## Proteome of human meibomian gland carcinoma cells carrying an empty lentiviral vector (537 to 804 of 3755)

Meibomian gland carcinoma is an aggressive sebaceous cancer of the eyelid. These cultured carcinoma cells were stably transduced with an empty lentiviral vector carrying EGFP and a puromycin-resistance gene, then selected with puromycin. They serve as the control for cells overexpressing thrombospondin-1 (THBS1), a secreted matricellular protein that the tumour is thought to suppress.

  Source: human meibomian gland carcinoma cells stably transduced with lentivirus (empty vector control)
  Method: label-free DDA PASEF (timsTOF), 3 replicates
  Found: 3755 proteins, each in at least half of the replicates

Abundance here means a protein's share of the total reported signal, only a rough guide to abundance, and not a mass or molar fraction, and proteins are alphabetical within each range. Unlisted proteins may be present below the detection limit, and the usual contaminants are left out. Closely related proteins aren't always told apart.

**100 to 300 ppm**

| Gene name | Description |
| --- | --- |
| ABCE1 | ATP-binding cassette sub-family E member 1 |
| ACAT1 | Acetyl-CoA acetyltransferase, mitochondrial |
| ACSL3 | Fatty acid CoA ligase Acsl3 |
| ADAR | Double-stranded RNA-specific adenosine deaminase |
| ADD1 | Alpha-adducin |
| ADK | Adenosine kinase |
| ADSS2 | Adenylosuccinate synthetase isozyme 2 |
| AHSA1 | Activator of 90 kDa heat shock protein ATPase homolog 1 |
| AK1 | Adenylate kinase isoenzyme 1 |
| AKR1A1 | Aldo-keto reductase family 1 member A1 |
| AKR1C3 | Aldo-keto reductase family 1 member C3 |
| ALDH18A1 | Delta-1-pyrroline-5-carboxylate synthase |
| ALDH1B1 | Aldehyde dehydrogenase X, mitochondrial |
| ALDH1L2 | Mitochondrial 10-formyltetrahydrofolate dehydrogenase |
| ALYREF | THO complex subunit 4 |
| ANP32A | Acidic leucine-rich nuclear phosphoprotein 32 family member A |
| APPL2 | DCC-interacting protein 13-beta |
| ARF3 | ADP-ribosylation factor 3 |
| ARF6 | ADP-ribosylation factor 6 |
| ARHGAP1 | Rho GTPase-activating protein 1 |
| ARPC1A | Actin-related protein 2/3 complex subunit 1A |
| ARPC3 | Actin-related protein 2/3 complex subunit 3 |
| ARPC4 | Actin-related protein 2/3 complex subunit 4 |
| ASNS | Asparagine synthetase [glutamine-hydrolyzing] |
| ASPH | Aspartyl/asparaginyl beta-hydroxylase |
| ATOX1 | Copper transport protein ATOX1 |
| ATP5F1C | ATP synthase F(1) complex subunit gamma, mitochondrial |
| ATP5PB | ATP synthase peripheral stalk subunit b, mitochondrial |
| ATP5PD | ATP synthase peripheral stalk subunit d, mitochondrial |
| ATP6V1B2 | V-type proton ATPase subunit B, brain isoform |
| BAG3 | BAG family molecular chaperone regulator 3 |
| BANF1 | Barrier-to-autointegration factor |
| BLVRB | Flavin reductase (NADPH) |
| BZW1 | eIF5-mimic protein 2 |
| CACYBP | Calcyclin-binding protein |
| CAD | Multifunctional protein CAD |
| CAMK2D | Calcium/calmodulin-dependent protein kinase type II subunit delta |
| CAP2 | Adenylyl cyclase-associated protein 2 |
| CAPN1 | Calpain-1 catalytic subunit |
| CAPRIN1 | Caprin-1 |
| CD59 | CD59 glycoprotein |
| CDC42 | Cell division control protein 42 homolog |
| CEP170 | Centrosomal protein of 170 kDa |
| CFL2 | Cofilin-2 |
| CKAP5 | Cytoskeleton-associated protein 5 |
| CMPK1 | UMP-CMP kinase |
| CNDP2 | Cytosolic non-specific dipeptidase |
| COPS3 | COP9 signalosome complex subunit 3 |
| COPS4 | COP9 signalosome complex subunit 4 |
| COX4I1 | Cytochrome c oxidase subunit 4 isoform 1, mitochondrial |
| CRABP2 | Cellular retinoic acid-binding protein 2 |
| CRIP2 | Cysteine-rich protein 2 |
| CS | Citrate synthase, mitochondrial |
| CSRP2 | Cysteine and glycine-rich protein 2 |
| CSTB | Cystatin-B |
| DAB2 | Disabled homolog 2 |
| DBI | Acyl-CoA-binding protein |
| DBNL | Drebrin-like protein |
| DDAH1 | N(G),N(G)-dimethylarginine dimethylaminohydrolase 1 |
| DDB1 | DNA damage-binding protein 1 |
| DDX17 | Probable ATP-dependent RNA helicase DDX17 |
| DDX21 | Nucleolar RNA helicase 2 |
| DHX15 | ATP-dependent RNA helicase DHX15 |
| DNAJA1 | DnaJ homolog subfamily A member 1 |
| DNAJB11 | DnaJ homolog subfamily B member 11 |
| DPYSL3 | Dihydropyrimidinase-related protein 3 |
| DST | Dystonin |
| DYNC1I2 | Cytoplasmic dynein 1 intermediate chain 2 |
| DYNC1LI1 | Cytoplasmic dynein 1 light intermediate chain 1 |
| DYNC1LI2 | Cytoplasmic dynein 1 light intermediate chain 2 |
| ECH1 | Delta(3,5)-Delta(2,4)-dienoyl-CoA isomerase, mitochondrial |
| EFTUD2 | 116 kDa U5 small nuclear ribonucleoprotein component |
| EGFR | Epidermal growth factor receptor |
| EIF1 | Eukaryotic translation initiation factor 1 |
| EIF3B | Eukaryotic translation initiation factor 3 subunit B |
| EIF3F | Eukaryotic translation initiation factor 3 subunit F |
| EIF3I | Eukaryotic translation initiation factor 3 subunit I |
| EIF3J | Eukaryotic translation initiation factor 3 subunit J |
| EIF3M | Eukaryotic translation initiation factor 3 subunit M |
| EIF4E | Eukaryotic translation initiation factor 4E |
| EIF4H | Eukaryotic translation initiation factor 4H |
| EIF5 | Eukaryotic translation initiation factor 5 |
| EIF5B | Eukaryotic translation initiation factor 5B |
| EML4 | Echinoderm microtubule-associated protein-like 4 |
| ENG | Endoglin |
| EPB41L2 | Band 4.1-like protein 2 |
| ERGIC1 | Endoplasmic reticulum-Golgi intermediate compartment protein 1 |
| ERH | Enhancer of rudimentary homolog |
| ERP29 | Endoplasmic reticulum resident protein 29 |
| ERP44 | Endoplasmic reticulum resident protein 44 |
| ETF1 | Eukaryotic peptide chain release factor subunit 1 |
| ETFB | Electron transfer flavoprotein subunit beta |
| FABP5 | Fatty acid-binding protein 5 |
| FH | Fumarate hydratase, mitochondrial |
| FKBP1A | Peptidyl-prolyl cis-trans isomerase FKBP1A |
| FKBP3 | Peptidyl-prolyl cis-trans isomerase FKBP3 |
| FKBP4 | Peptidyl-prolyl cis-trans isomerase FKBP4 |
| FKBP9 | Peptidyl-prolyl cis-trans isomerase FKBP9 |
| GART | Trifunctional purine biosynthetic protein adenosine-3 |
| GBF1 | Golgi-specific brefeldin A-resistance guanine nucleotide exchange factor 1 |
| GDI1 | Rab GDP dissociation inhibitor alpha |
| GLG1 | Golgi apparatus protein 1 |
| GLO1 | Lactoylglutathione lyase |
| GLRX3 | Glutaredoxin-3 |
| GOLGA3 | Golgin subfamily A member 3 |
| GOLGB1 | Golgin subfamily B member 1 |
| GPX1 | Glutathione peroxidase 1 |
| GRHPR | Glyoxylate reductase/hydroxypyruvate reductase |
| GSPT1 | Eukaryotic peptide chain release factor GTP-binding subunit ERF3A |
| H3C1 | Histone H3.1 |
| HADHB | Trifunctional enzyme subunit beta, mitochondrial |
| HARS1 | Histidine--tRNA ligase, cytoplasmic |
| HDGF | Hepatoma-derived growth factor |
| HERC4 | Probable E3 ubiquitin-protein ligase HERC4 |
| HEXB | Beta-hexosaminidase subunit beta |
| HMGA1 | High mobility group protein HMG-I/HMG-Y |
| HNRNPA0 | Heterogeneous nuclear ribonucleoprotein A0 |
| HNRNPDL | Heterogeneous nuclear ribonucleoprotein D-like |
| HNRNPF | Heterogeneous nuclear ribonucleoprotein F |
| HNRNPH3 | Heterogeneous nuclear ribonucleoprotein H3 |
| HNRNPUL2 | Heterogeneous nuclear ribonucleoprotein U-like protein 2 |
| HSD17B10 | 3-hydroxyacyl-CoA dehydrogenase type-2 |
| HSD17B12 | Very-long-chain 3-oxoacyl-CoA reductase |
| HSD17B4 | Peroxisomal multifunctional enzyme type 2 |
| IFIT3 | Interferon-induced protein with tetratricopeptide repeats 3 |
| ILK | Scaffold protein ILK |
| IPO7 | Importin-7 |
| ITGA2 | Integrin alpha-2 |
| ITGA5 | Integrin alpha-5 |
| KHDRBS1 | KH domain-containing, RNA-binding, signal transduction-associated protein 1 |
| KLC1 | Kinesin light chain 1 |
| KPNA4 | Importin subunit alpha-3 |
| LMNB2 | Lamin-B2 |
| LRPAP1 | Alpha-2-macroglobulin receptor-associated protein |
| LRPPRC | Leucine-rich PPR motif-containing protein, mitochondrial |
| LRRC59 | Leucine-rich repeat-containing protein 59 |
| LRRFIP1 | Leucine-rich repeat flightless-interacting protein 1 |
| MACF1 | Microtubule-actin cross-linking factor 1, isoforms 1/2/3/4/5 |
| MANF | Mesencephalic astrocyte-derived neurotrophic factor |
| MAT2A | S-adenosylmethionine synthase isoform type-2 |
| MDN1 | Midasin |
| MEAK7 | MTOR-associated protein MEAK7 |
| METAP1 | Methionine aminopeptidase 1 |
| MGST1 | Microsomal glutathione S-transferase 1 |
| MPRIP | Myosin phosphatase Rho-interacting protein |
| MRC2 | C-type mannose receptor 2 |
| NAA15 | N-alpha-acetyltransferase 15, NatA auxiliary subunit |
| NAGK | N-acetyl-D-glucosamine kinase |
| NAMPT | Nicotinamide phosphoribosyltransferase |
| NAP1L1 | Nucleosome assembly protein 1-like 1 |
| NAP1L4 | Nucleosome assembly protein 1-like 4 |
| NCKAP1 | Nck-associated protein 1 |
| NDRG1 | Protein NDRG1 |
| NOMO3 | BOS complex subunit NOMO3 |
| NOP58 | Nucleolar protein 58 |
| NSFL1C | NSFL1 cofactor p47 |
| NUCB2 | Nucleobindin-2 |
| OTUB1 | Ubiquitin thioesterase OTUB1 |
| PAFAH1B1 | Platelet-activating factor acetylhydrolase IB subunit beta |
| PAICS | Bifunctional phosphoribosylaminoimidazole carboxylase/phosphoribosylaminoimidazole succinocarboxamide synthetase |
| PAK2 | Serine/threonine-protein kinase PAK 2 |
| PAPSS2 | Bifunctional 3'-phosphoadenosine 5'-phosphosulfate synthase 2 |
| PARVA | Alpha-parvin |
| PCBP2 | Poly(rC)-binding protein 2 |
| PCNA | Proliferating cell nuclear antigen |
| PCYOX1 | Prenylcysteine oxidase 1 |
| PFN2 | Profilin-2 |
| PGLS | 6-phosphogluconolactonase |
| PGM1 | Phosphoglucomutase-1 |
| PGM2 | Phosphopentomutase |
| PGRMC2 | Membrane-associated progesterone receptor component 2 |
| PHB1 | Prohibitin 1 |
| PITRM1 | Presequence protease, mitochondrial |
| PLAA | Phospholipase A-2-activating protein |
| PML | Protein PML |
| PPFIBP1 | Liprin-beta-1 |
| PPP2CB | Serine/threonine-protein phosphatase 2A catalytic subunit beta isoform |
| PRDX3 | Thioredoxin-dependent peroxide reductase, mitochondrial |
| PREP | Prolyl endopeptidase |
| PRKAR1A | cAMP-dependent protein kinase type I-alpha regulatory subunit |
| PRMT1 | Protein arginine N-methyltransferase 1 |
| PRPF19 | Pre-mRNA-processing factor 19 |
| PRPF8 | Pre-mRNA-processing-splicing factor 8 |
| PSMA1 | Proteasome subunit alpha type-1 |
| PSMA6 | Proteasome subunit alpha type-6 |
| PSMB1 | Proteasome subunit beta type-1 |
| PSMB4 | Proteasome subunit beta type-4 |
| PSMC5 | 26S proteasome regulatory subunit 8 |
| PSMD12 | 26S proteasome non-ATPase regulatory subunit 12 |
| PSMD13 | 26S proteasome non-ATPase regulatory subunit 13 |
| PSMD4 | 26S proteasome non-ATPase regulatory subunit 4 |
| PSMD5 | 26S proteasome non-ATPase regulatory subunit 5 |
| PSMD6 | 26S proteasome non-ATPase regulatory subunit 6 |
| PSME2 | Proteasome activator complex subunit 2 |
| PTGIS | Prostacyclin synthase |
| PTGR1 | Prostaglandin reductase 1 |
| QARS1 | Glutamine--tRNA ligase |
| RAB14 | Ras-related protein Rab-14 |
| RAD23B | UV excision repair protein RAD23 homolog B |
| RANBP1 | Ran-specific GTPase-activating protein |
| RANGAP1 | Ran GTPase-activating protein 1 |
| RAP1B | Ras-related protein Rap-1b |
| RAP1GDS1 | Rap1 GTPase-GDP dissociation stimulator 1 |
| RBBP7 | Histone-binding protein RBBP7 |
| RBMX | RNA-binding motif protein, X chromosome |
| RNPEP | Aminopeptidase B |
| RPL13A | Large ribosomal subunit protein uL13 |
| RPL14 | Large ribosomal subunit protein eL14 |
| RPL21 | Large ribosomal subunit protein eL21 |
| RPL24 | Large ribosomal subunit protein eL24 |
| RPL27A | Large ribosomal subunit protein uL15 |
| RPL36 | Large ribosomal subunit protein eL36 |
| RPL36AL | Ribosomal protein eL42-like |
| RPL37A | Large ribosomal subunit protein eL43 |
| RPL7 | Large ribosomal subunit protein uL30 |
| RPS27L | Ribosomal protein eS27-like |
| RPS28 | Small ribosomal subunit protein eS28 |
| RUVBL1 | RuvB-like 1 |
| RUVBL2 | RuvB-like 2 |
| S100A16 | Protein S100-A16 |
| SACM1L | Phosphatidylinositol-3-phosphatase SAC1 |
| SCFD1 | Sec1 family domain-containing protein 1 |
| SCRN1 | Secernin-1 |
| SDF4 | 45 kDa calcium-binding protein |
| SDHA | Succinate dehydrogenase [ubiquinone] flavoprotein subunit, mitochondrial |
| SEC61A1 | Protein transport protein Sec61 subunit alpha isoform 1 |
| SET | Protein SET |
| SH3GL1 | Endophilin-A2 |
| SHMT2 | Serine hydroxymethyltransferase, mitochondrial |
| SKP1 | S-phase kinase-associated protein 1 |
| SLC3A2 | Amino acid transporter heavy chain SLC3A2 |
| SNAP23 | Synaptosomal-associated protein 23 |
| SOD1 | Superoxide dismutase [Cu-Zn] |
| SPAG9 | C-Jun-amino-terminal kinase-interacting protein 4 |
| SQOR | Sulfide:quinone oxidoreductase, mitochondrial |
| SRP72 | Signal recognition particle subunit SRP72 |
| SRP9 | Signal recognition particle 9 kDa protein |
| SRRM2 | Serine/arginine repetitive matrix protein 2 |
| SRSF2 | Serine/arginine-rich splicing factor 2 |
| SRSF9 | Serine/arginine-rich splicing factor 9 |
| STAT3 | Signal transducer and activator of transcription 3 |
| SUGT1 | Protein SGT1 homolog |
| SVIL | Supervillin |
| SWAP70 | Switch-associated protein 70 |
| SYNE1 | Nesprin-1 |
| TES | Testin |
| TFG | Protein TFG |
| THRAP3 | Thyroid hormone receptor-associated protein 3 |
| TJP1 | Tight junction protein 1 |
| TM9SF2 | Transmembrane 9 superfamily member 2 |
| TMED7 | Transmembrane emp24 domain-containing protein 7 |
| TMOD3 | Tropomodulin-3 |
| TOMM70 | Mitochondrial import receptor subunit TOM70 |
| TPM3 | Tropomyosin alpha-3 chain |
| TPP2 | Tripeptidyl-peptidase 2 |
| TWF1 | Twinfilin-1 |
| TXNL1 | Thioredoxin-like protein 1 |
| TXNRD1 | Thioredoxin reductase 1, cytoplasmic |
| U2AF2 | Splicing factor U2AF 65 kDa subunit |
| UBAP2L | Ubiquitin-associated protein 2-like |
| UBE2V2 | Ubiquitin-conjugating enzyme E2 variant 2 |
| UBQLN1 | Ubiquilin-1 |
| UPF1 | Regulator of nonsense transcripts 1 |
| USP5 | Ubiquitin carboxyl-terminal hydrolase 5 |
| USP9X | Ubiquitin carboxyl-terminal hydrolase 9X |
| VDAC3 | Non-selective voltage-gated ion channel VDAC3 |
| VPS26A | Vacuolar protein sorting-associated protein 26A |
| ZC3HAV1 | Zinc finger CCCH-type antiviral protein 1 |